Uncharacterized protein (RPS29), Gallus gallus

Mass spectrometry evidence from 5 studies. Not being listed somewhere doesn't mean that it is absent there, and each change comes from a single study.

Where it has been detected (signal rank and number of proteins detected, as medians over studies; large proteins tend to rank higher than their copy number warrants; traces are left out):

- chondrogenic micromass culture: #180 of 5900 (1 study)
- brain: #970 of 6300 (1 study)
- skeletal muscle: #520 of 1000 (1 study)
- liver: #1100 of 3300 (2 studies, 530 to 1600)
- DT40 cells: #3700 of 6100 (1 study)

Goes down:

- day 6 vs day 1 of chondrogenic culture — chondrogenic micromass cultures from chicken embryonic limb bud chondroprogenitor cells — 1.6-fold (n=3)